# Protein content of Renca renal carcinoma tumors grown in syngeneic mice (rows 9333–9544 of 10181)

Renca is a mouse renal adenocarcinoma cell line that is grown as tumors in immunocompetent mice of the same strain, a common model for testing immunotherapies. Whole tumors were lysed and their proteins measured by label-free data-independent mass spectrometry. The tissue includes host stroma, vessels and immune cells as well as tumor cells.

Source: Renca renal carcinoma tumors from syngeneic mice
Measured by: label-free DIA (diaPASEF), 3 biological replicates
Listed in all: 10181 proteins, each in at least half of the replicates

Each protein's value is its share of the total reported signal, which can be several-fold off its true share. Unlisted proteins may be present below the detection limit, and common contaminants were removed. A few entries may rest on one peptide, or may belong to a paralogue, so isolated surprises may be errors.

Pleckstrin homology-like domain family A member 1 (Phlda1): 1.2 ppm, seen in 2 of 3; Tetratricopeptide repeat protein 9A (Ttc9): 1.2 ppm, seen in 2 of 3; Type II inositol 3,4-bisphosphate 4-phosphatase (Inpp4b): 1.2 ppm; Integral membrane protein 2A (Itm2a): 1.2 ppm, seen in 2 of 3; Microtubule-associated protein 6 (Map6): 1.2 ppm; DNA-3-methyladenine glycosylase (Mpg): 1.2 ppm; Glycophorin-A (Gypa): 1.2 ppm; Histone-lysine N-methyltransferase SETD1B (Setd1b): 1.2 ppm; Mesoderm induction early response protein 2 (Mier2): 1.2 ppm; Protein phosphatase 1 regulatory subunit 29 (Elfn2): 1.2 ppm; Probable gluconokinase (Idnk): 1.2 ppm; Testis-specific Y-encoded-like protein 1 (Tspyl1): 1.2 ppm; Protein lin-52 homolog (Lin52): 1.2 ppm.
Leucine-rich repeat-containing protein 4B (Lrrc4b): 1.2 ppm, seen in 2 of 3; Gamma-secretase-activating protein (Gsap): 1.2 ppm; Tumor necrosis factor receptor superfamily member 1B (Tnfrsf1b): 1.2 ppm; Tumor necrosis factor receptor superfamily member 26 (Tnfrsf26): 1.2 ppm; Ubiquitin carboxyl-terminal hydrolase 1 (Usp1): 1.2 ppm; RCC1 domain-containing protein 1 (Rccd1): 1.2 ppm; Tubulin monoglutamylase TTLL4 (Ttll4): 1.2 ppm; Serine protease inhibitor A3C (Serpina3c): 1.2 ppm, seen in 2 of 3; Mitochondrial S-adenosylmethionine carrier protein (Slc25a26): 1.2 ppm; cGMP-specific 3',5'-cyclic phosphodiesterase (Pde5a): 1.2 ppm; ETS translocation variant 3 (Etv3): 1.2 ppm; Leucine-rich repeat serine/threonine-protein kinase 2 (Lrrk2): 1.2 ppm; Phosphoenolpyruvate carboxykinase, cytosolic [GTP] (Pck1): 1.2 ppm, seen in 2 of 3.
Rho GTPase-activating protein 26 (Arhgap26): 1.2 ppm; ER lumen protein-retaining receptor 3 (Kdelr3): 1.2 ppm; Sentrin-specific protease 6 (Senp6): 1.2 ppm; Serum amyloid A-1 protein (Saa1): 1.2 ppm; Max-like protein X (Mlx): 1.2 ppm; DNA helicase MCM8 (Mcm8): 1.2 ppm; Forkhead-associated domain-containing protein 1 (Fhad1): 1.2 ppm; GTP-binding protein Rit1 (Rit1): 1.2 ppm; Phosphorylase b kinase gamma catalytic chain, skeletal muscle/heart isoform (Phkg1): 1.2 ppm; 5'(3')-deoxyribonucleotidase, mitochondrial (Nt5m): 1.2 ppm, seen in 2 of 3; T-cell activation inhibitor, mitochondrial (TCAIM): 1.2 ppm; Polycomb group RING finger protein 6 (Pcgf6): 1.2 ppm; Chromodomain-helicase-DNA-binding protein 5 (Chd5): 1.2 ppm.
Cyclin-Q (Ccnq): 1.2 ppm, seen in 2 of 3; OCIA domain-containing protein 2 (Ociad2): 1.2 ppm, seen in 2 of 3; Cullin-9 (Cul9): 1.2 ppm, seen in 2 of 3; RE1-silencing transcription factor (Rest): 1.2 ppm; Kelch-like protein 15 (Klhl15): 1.2 ppm; Excitatory amino acid transporter 1 (Slc1a3): 1.2 ppm; SH3 and multiple ankyrin repeat domains protein 3 (Shank3): 1.2 ppm; tRNA (carboxymethyluridine(34)-5-O)-methyltransferase ALKBH8 (Alkbh8): 1.2 ppm; Cerebellar degeneration-related protein 2 (Cdr2): 1.2 ppm, seen in 2 of 3; Junctional adhesion molecule-like (Jaml): 1.2 ppm; CD209 antigen-like protein D (Cd209d): 1.2 ppm; CMP-N-acetylneuraminate-poly-alpha-2,8-sialyltransferase (St8sia4): 1.2 ppm; Pannexin-1 (Panx1): 1.2 ppm.
Transmembrane protein 106C (Tmem106c): 1.2 ppm; Phosphatidylcholine:ceramide cholinephosphotransferase 2 (Sgms2): 1.2 ppm; Serine/threonine-protein kinase haspin (Haspin): 1.1 ppm; Cyclin-T2 (Ccnt2): 1.1 ppm; DNA excision repair protein ERCC-6 (Ercc6): 1.1 ppm; Rieske domain-containing protein (Rfesd): 1.1 ppm; Asparagine synthetase domain-containing protein 1 (Asnsd1): 1.1 ppm; PH domain leucine-rich repeat-containing protein phosphatase 1 (Phlpp1): 1.1 ppm; ZZ-type zinc finger-containing protein 3 (Zzz3): 1.1 ppm; Transmembrane protein 127 (Tmem127): 1.1 ppm; Tumor necrosis factor ligand superfamily member 9 (Tnfsf9): 1.1 ppm; Zinc finger protein 569 (Znf569): 1.1 ppm; Krueppel-like factor 16 (Klf16): 1.1 ppm.
Angiotensin-converting enzyme 2 (Ace2): 1.1 ppm, seen in 2 of 3; Histone H2A type 2-C (H2ac20): 1.1 ppm, seen in 2 of 3; GDNF-inducible zinc finger protein 1 (Gzf1): 1.1 ppm; Chromodomain-helicase-DNA-binding protein 9 (Chd9): 1.1 ppm; Immunoglobulin superfamily member 11 (Igsf11): 1.1 ppm; TRPM8 channel-associated factor 2 (Tcaf2): 1.1 ppm; E3 ubiquitin-protein ligase RLIM (Rlim): 1.1 ppm; Ryanodine receptor 2 (Ryr2): 1.1 ppm; Ubiquitin/ISG15-conjugating enzyme E2 L6 (Ube2l6): 1.1 ppm; Netrin-4 (Ntn4): 1.1 ppm; Oxysterols receptor LXR-beta (Nr1h2): 1.1 ppm; Adhesion G protein-coupled receptor A2 (Adgra2): 1.1 ppm; Ras-related C3 botulinum toxin substrate 3 (Rac3): 1.1 ppm, seen in 2 of 3.
Folliculin-interacting protein 2 (Fnip2): 1.1 ppm; Homeobox protein Hox-A10 (Hoxa10): 1.1 ppm; WW domain binding protein VOPP1 (Vopp1): 1.1 ppm; B-cell CLL/lymphoma 9 protein (Bcl9): 1.1 ppm; FHF complex subunit HOOK-interacting protein 1A (Fhip1a): 1.1 ppm; Ig kappa chain V-V region J606 (P01652): 1.1 ppm, seen in 2 of 3; Centromere protein T (Cenpt): 1.1 ppm; GTP cyclohydrolase 1 feedback regulatory protein (Gchfr): 1.1 ppm; Zinc finger protein 629 (Znf629): 1.1 ppm; Inactive histone-lysine N-methyltransferase 2E (Kmt2e): 1.1 ppm; Tetraspanin-5 (Tspan5): 1.1 ppm; Protein sprouty homolog 2 (Spry2): 1.1 ppm; Zinc finger protein 583 (Znf583): 1.1 ppm.
Serine/threonine-protein kinase D3 (Prkd3): 1.1 ppm; Zinc finger protein ZFPM1 (Zfpm1): 1.1 ppm; Serine protease HTRA1 (Htra1): 1.1 ppm; MOB kinase activator 3C (Mob3c): 1.1 ppm; M-phase-specific PLK1-interacting protein (Mplkip): 1.1 ppm; SH2 domain-containing adapter protein B (Shb): 1.1 ppm; Ankyrin repeat domain-containing protein 26 (Ankrd26): 1.1 ppm, seen in 2 of 3; BRD4-interacting chromatin-remodeling complex-associated protein-like (Bicral): 1.1 ppm; Actin-binding protein WASF1 (Wasf1): 1.1 ppm; Protocadherin-12 (Pcdh12): 1.1 ppm; Semaphorin-6B (Sema6b): 1.1 ppm; Paired mesoderm homeobox protein 1 (Prrx1): 1.1 ppm, seen in 2 of 3; Endothelin-1 receptor (Ednra): 1.1 ppm.
CUE domain-containing protein 1 (Cuedc1): 1.1 ppm; Protein Shroom2 (Shroom2): 1.1 ppm; SMC5-SMC6 complex localization factor protein 2 (Slf2): 1.1 ppm; NKAP-like protein (Nkapl): 1.1 ppm, seen in 2 of 3; Rho-related BTB domain-containing protein 3 (Rhobtb3): 1.1 ppm; Calcium homeostasis modulator protein 6 (Calhm6): 1.1 ppm; Phosphoinositide 3-kinase regulatory subunit 5 (Pik3r5): 1.1 ppm; Ubinuclein-1 (Ubn1): 1.1 ppm; Ankyrin repeat domain-containing protein 11 (Ankrd11): 1.1 ppm; Retinoid-binding protein 7 (Rbp7): 1.1 ppm, seen in 2 of 3; Attractin-like protein 1 (Atrnl1): 1.1 ppm; Protein Jumonji (Jarid2): 1.1 ppm; Tectonic-3 (Tctn3): 1.1 ppm.
Rho GTPase-activating protein 32 (Arhgap32): 1.1 ppm, seen in 2 of 3; Schlafen family member 2 (Slfn2): 1.1 ppm; Polycomb group RING finger protein 1 (Pcgf1): 1.1 ppm; WD repeat and SOCS box-containing protein 1 (Wsb1): 1.1 ppm; Centrosomal protein of 152 kDa (Cep152): 1.1 ppm; Cryptochrome-2 (Cry2): 1.1 ppm; Heat shock factor protein 4 (Hsf4): 1.1 ppm; Zinc finger protein 296 (Znf296): 1.1 ppm, seen in 2 of 3; Plasminogen activator inhibitor 2, macrophage (Serpinb2): 1.1 ppm; NAD-dependent protein deacylase sirtuin-5, mitochondrial (Sirt5): 1.1 ppm; Serine/threonine/tyrosine-interacting protein (Styx): 1.1 ppm; Dynein axonemal assembly factor 9 (Dnaaf9): 1.1 ppm; Prostate tumor-overexpressed gene 1 protein homolog (Ptov1): 1.1 ppm.
Serine/threonine-protein kinase BRSK2 (Brsk2): 1.1 ppm; Mitogen-activated protein kinase 11 (Mapk11): 1.1 ppm; Pro-neuregulin-1, membrane-bound isoform (Nrg1): 1.1 ppm; VPS9 domain-containing protein 1 (Vps9d1): 1.1 ppm; Eukaryotic translation initiation factor 4E-binding protein 2 (Eif4ebp2): 1 ppm; Raftlin-2 (Rftn2): 1 ppm; Solute carrier family 35 member C2 (Slc35c2): 1 ppm; PTB domain-containing engulfment adapter protein 1 (Gulp1): 1 ppm; Alpha-1B-glycoprotein (A1bg): 1 ppm, seen in 2 of 3; Histone H2B type 1-M (H2bc14/H2bc18): 1 ppm; Small integral membrane protein 19 (Smim19): 1 ppm; NHS-like protein 2 (Nhsl2): 1 ppm; Beta-1,3-galactosyltransferase 4 (B3galt4): 1 ppm.
AP-4 complex accessory subunit Tepsin (Tepsin): 1 ppm; Protein inturned (Intu): 1 ppm; DNA repair protein XRCC2 (Xrcc2): 1 ppm; Cytochrome P450 2J6 (Cyp2j6): 1 ppm; Guanine nucleotide-binding protein G(I)/G(S)/G(O) subunit gamma-T2 (Gngt2): 1 ppm; PDZ domain-containing protein GIPC3 (Gipc3): 1 ppm; CMRF35-like molecule 9 (Cd300lg): 1 ppm; F-box/WD repeat-containing protein 5 (Fbxw5): 1 ppm; Pleckstrin homology domain-containing family H member 1 (Plekhh1): 1 ppm, seen in 2 of 3; Tetratricopeptide repeat protein 32 (Ttc32): 1 ppm, seen in 2 of 3; Iduronate 2-sulfatase (Ids): 1 ppm; Prickle planar cell polarity protein 3 (Prickle3): 1 ppm; REST corepressor 2 (Rcor2): 1 ppm.
Protein THEMIS (Themis): 1 ppm; Zinc finger and BTB domain-containing protein 9 (Zbtb9): 1 ppm; Stimulated by retinoic acid gene 6 protein-like (Stra6l): 1 ppm; Protein phosphatase Slingshot homolog 2 (Ssh2): 1 ppm; Zinc finger protein interacting with ribonucleoprotein K (Zik1): 1 ppm, seen in 2 of 3; Very-long-chain (3R)-3-hydroxyacyl-CoA dehydratase 1 (Hacd1): 1 ppm; Myelin protein zero-like protein 1 (Mpzl1): 1 ppm, seen in 2 of 3; Kinase suppressor of Ras 1 (Ksr1): 1 ppm; U11/U12 small nuclear ribonucleoprotein 48 kDa protein (Snrnp48): 1 ppm; Myelin basic protein (Mbp): 1 ppm, seen in 2 of 3; Dual specificity protein phosphatase 10 (Dusp10): 1 ppm; Palmitoyltransferase ZDHHC8 (Zdhhc8): 1 ppm; Protein Hook homolog 1 (Hook1): 1 ppm, seen in 2 of 3.
Protein aurora borealis (Bora): 1 ppm, seen in 2 of 3; Transcription factor Sp2 (Sp2): 1 ppm; Diacylglycerol kinase delta (Dgkd): 1 ppm; Zinc finger protein 728 (Znf728): 1 ppm; Guanine nucleotide-binding protein G(i) subunit alpha-1 (Gnai1): 1 ppm; Sal-like protein 1 (Sall1): 1 ppm; Growth factor receptor-bound protein 10 (Grb10): 1 ppm; Phosphatidylinositol polyphosphate 5-phosphatase type IV (Inpp5e): 1 ppm; Zinc finger protein 12 (Znf12): 1 ppm; Toll-like receptor 6 (Tlr6): 1 ppm; Rab11 family-interacting protein 2 (Rab11fip2): 0.99 ppm; Ephrin-A5 (Efna5): 0.99 ppm; Probable splicing factor YJU2B (Yju2b): 0.99 ppm.
Solute carrier family 26 member 6 (Slc26a6): 0.99 ppm; DNA-binding protein inhibitor ID-1 (Id1): 0.99 ppm; Mesoderm induction early response protein 3 (Mier3): 0.99 ppm; Transmembrane protein 132A (Tmem132a): 0.99 ppm; Tumor necrosis factor alpha-induced protein 3 (Tnfaip3): 0.99 ppm; RING1 and YY1-binding protein (Rybp): 0.99 ppm; Ubiquitin carboxyl-terminal hydrolase isozyme L1 (Uchl1): 0.99 ppm; Sentrin-specific protease 2 (Senp2): 0.99 ppm; LIM domain kinase 1 (Limk1): 0.99 ppm; Ephrin-A1 (Efna1): 0.98 ppm; Zinc finger protein 276 (Znf276): 0.98 ppm; Protein FAM89A (Fam89a): 0.98 ppm; Serine-rich coiled-coil domain-containing protein 2 (Ccser2): 0.98 ppm.
TATA box-binding protein-associated factor RNA polymerase I subunit A (Taf1a): 0.98 ppm; Rab-interacting lysosomal protein (Rilp): 0.98 ppm; Axin-2 (Axin2): 0.98 ppm, seen in 2 of 3; Delta(14)-sterol reductase TM7SF2 (Tm7sf2): 0.98 ppm; Centrosome-associated protein ALMS1 (Alms1): 0.98 ppm; E3 ubiquitin-protein ligase TRIM37 (Trim37): 0.98 ppm; ETS-related transcription factor Elf-4 (Elf4): 0.98 ppm; Tubby-related protein 4 (Tulp4): 0.97 ppm; CapZ-interacting protein (Rcsd1): 0.97 ppm; Granzyme C (Gzmc): 0.97 ppm; Cytidine monophosphate-N-acetylneuraminic acid hydroxylase (Cmah): 0.97 ppm, seen in 2 of 3; TATA box-binding protein-associated factor RNA polymerase I subunit B (Taf1b): 0.97 ppm; PHD finger protein 19 (Phf19): 0.96 ppm.
Alpha-1,3-mannosyl-glycoprotein 4-beta-N-acetylglucosaminyltransferase C (Mgat4c): 0.96 ppm; Carbohydrate-responsive element-binding protein (Mlxipl): 0.96 ppm; Sestrin-1 (Sesn1): 0.96 ppm; Reticulon-1 (Rtn1): 0.96 ppm.